## Zymomonas mobilis DUF3617 family protein (ZMO1251)

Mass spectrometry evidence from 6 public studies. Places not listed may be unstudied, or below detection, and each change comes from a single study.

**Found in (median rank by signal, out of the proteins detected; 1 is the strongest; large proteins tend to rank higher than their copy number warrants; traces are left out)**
  cultured cells — #580 of 1500 (6 studies, 320 to 1000)

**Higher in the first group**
  sucrose-adapted growth vs glucose growth — cell pellets of Zymomonas mobilis ZM4 expressing Caulobacter crescentus glycosyl hydrolase GH3 — 1.7x (n=3)

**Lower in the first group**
  cellobiose-adapted growth vs glucose growth — extracellular fraction (culture supernatant) of Zymomonas mobilis ZM4 expressing Caulobacter crescentus glycosyl hydrolase GH3 — 2.8x (n=3)
  sucrose-adapted growth vs glucose growth — extracellular fraction (culture supernatant) of Zymomonas mobilis ZM4 expressing Caulobacter crescentus glycosyl hydrolase GH3 — 2.8x (n=3)
  aerobic vs anaerobic growth, rich medium, growth phase — Zymomonas mobilis ZM4 cells grown in rich medium with glucose — 1.7x (n=3)
  aerobic vs anaerobic growth, rich medium, stationary phase — Zymomonas mobilis ZM4 cells grown in rich medium with glucose — 1.9x (n=3)
  25% hydrolysate vs minimal medium — Zymomonas mobilis ZM4 cultures grown anaerobically — 2.3x (n=3)
  50% hydrolysate vs minimal medium — Zymomonas mobilis ZM4 cultures grown anaerobically — 1.8x (n=3)
  0.15 M isobutanol vs untreated minimal medium — Zymomonas mobilis ZM4 cultures grown anaerobically — 2.2x (n=4)